Title: TG 16:0_18:1_18:2

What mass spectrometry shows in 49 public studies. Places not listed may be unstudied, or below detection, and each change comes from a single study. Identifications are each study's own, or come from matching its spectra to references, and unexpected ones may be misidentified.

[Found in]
* liver (Mus musculus)	5 studies
* blood plasma (Homo sapiens)	4 studies
* brain (Mus musculus)	3 studies
* blood plasma (Mus musculus)	3 studies
* blood serum (Mus musculus)	3 studies
* hippocampus (Mus musculus)	3 studies
* ear skin (Mus musculus)	2 studies
* heart (Mus musculus)	2 studies
* basal ganglia (Mus musculus)	2 studies
* cerebellum (Mus musculus)	2 studies
* cerebral cortex (Mus musculus)	2 studies
* hypothalamus (Mus musculus)	2 studies
* medulla (Mus musculus)	2 studies
* midbrain (Mus musculus)	2 studies
* olfactory bulb (Mus musculus)	2 studies
* pons (Mus musculus)	2 studies
* thalamus (Mus musculus)	2 studies
* lung (Mus musculus)	2 studies
* right ventricle (Ovis aries)	2 studies
* aerial parts (Arabidopsis thaliana)	1 study
* whole organism (Caenorhabditis elegans)	1 study
* skeletal muscle (Danio rerio)	1 study
* head (Drosophila melanogaster)	1 study
* whole body (Haemonchus contortus)	1 study
* latex (Hevea brasiliensis)	1 study
* latex (Hevea guianensis)	1 study
* latex (Hevea pauciflora)	1 study
* latex (Hevea spruceana)	1 study
* dedifferentiated liposarcoma cells (Homo sapiens)	1 study
* CD4+ T cells (Homo sapiens)	1 study
* breast milk (Homo sapiens)	1 study
* blood serum (Homo sapiens)	1 study
* jejunum lumen (Homo sapiens)	1 study
* bone (Homo sapiens)	1 study
* superior frontal grey matter (Homo sapiens)	1 study
* superior frontal white matter (Homo sapiens)	1 study
* superior parietal grey matter (Homo sapiens)	1 study
* superior parietal white matter (Homo sapiens)	1 study
* U2OS cells (Homo sapiens)	1 study
* MIA PaCa-2 cells (Homo sapiens)	1 study
* PANC-1 cells (Homo sapiens)	1 study
* feces (Homo sapiens)	1 study
* dorsolateral prefrontal cortex (Homo sapiens)	1 study
* white adipose tissue (Homo sapiens)	1 study
* C2C12 cells (Mus musculus)	1 study
* adrenal gland (Mus musculus)	1 study
* brown adipose tissue (Mus musculus)	1 study
* eye (Mus musculus)	1 study
* feces (Mus musculus)	1 study
* kidney (Mus musculus)	1 study
* skeletal muscle (Mus musculus)	1 study
* small intestine (Mus musculus)	1 study
* testis (Mus musculus)	1 study
* white adipose tissue (Mus musculus)	1 study
* gastroesophageal junction (Mus musculus)	1 study
* retina (Mus musculus)	1 study
* isocortex (Mus musculus)	1 study
* blood serum (Mus musculus with Toxoplasma gondii)	1 study
* lung (Mus musculus with Mycobacterium tuberculosis)	1 study
* inguinal adipose tissue (Mus musculus)	1 study
* perigonadal adipose tissue (Mus musculus)	1 study
* bone marrow myeloid cells (Mus musculus)	1 study
* liver tumor (Mus musculus)	1 study
* pancreatic tumor cancer cells (Mus musculus)	1 study
* perigonadal white adipose tissue (Mus musculus)	1 study
* aerial parts (Oryza sativa)	1 study
* blood plasma (Rattus norvegicus)	1 study
* gastrocnemius muscle (Rattus norvegicus)	1 study
* heart (Rattus norvegicus)	1 study
* kidney (Rattus norvegicus)	1 study
* liver (Rattus norvegicus)	1 study
* aerial parts (Solanum melongena)	1 study

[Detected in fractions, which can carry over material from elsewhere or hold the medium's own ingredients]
* endothelial cells, extracellular vesicles (Mus musculus)	1 study
* heart, mitochondria (Mus musculus)	1 study
* skeletal muscle, mitochondria (Mus musculus)	1 study

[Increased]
* diabetic kidney disease vs healthy control — blood plasma of adult human donors — 1.7-fold (n=15)
* PFOA vs vehicle — liver of female humanized PPARa mice — 2.2-fold (n=6)
* PFOA vs vehicle — liver of male humanized PPARa mice — 3.4-fold (n=5)
* dimerizer (8 h) vs untreated — human U2OS osteosarcoma cells expressing Dmr-PERK — 1.7-fold (n=3)
* dimerizer (24 h) vs untreated — human U2OS osteosarcoma cells expressing Dmr-PERK — 2.6-fold (n=3)
* diabetic kidney disease vs healthy control — urine of adult human donors — 1.5-fold (n=15)
* tif-IA RNAi vs control RNAi, day 12 of adulthood — whole Caenorhabditis elegans worms fed RNAi bacteria — 1.8-fold (n=5)

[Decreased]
* swim training (4 weeks) vs non-swimming — blood plasma of adult male FVB/N mice — 1.5-fold (n=6)
* SCD inhibitor CAY10566 vs vehicle, both on low oleic acid diet — blood plasma of B16F10 melanoma-bearing C57BL/6 mice — 3.1-fold (n=6)
* whole-body Gclc knockout vs wild type, both tamoxifen-treated — serum of adult mice — 6.4-fold (n=4)
* Spade vs wild type at 8 weeks — ear skin of mice at 8 weeks of age — 1.6-fold (n=4)
* Spade vs wild type at 10 weeks — ear skin of mice at 10 weeks of age — 3-fold (n=3)
* 8 weeks of endurance training vs sedentary control — heart of adult male F344 rats — 1.6-fold (n=5)
* 12 weeks after Mycobacterium tuberculosis infection vs uninfected — lung of adult female BALB/c mice — 2.7-fold (n=5)
* day 12 vs day 2 of adulthood, control RNAi — whole Caenorhabditis elegans worms fed RNAi bacteria — 1.7-fold (n=5)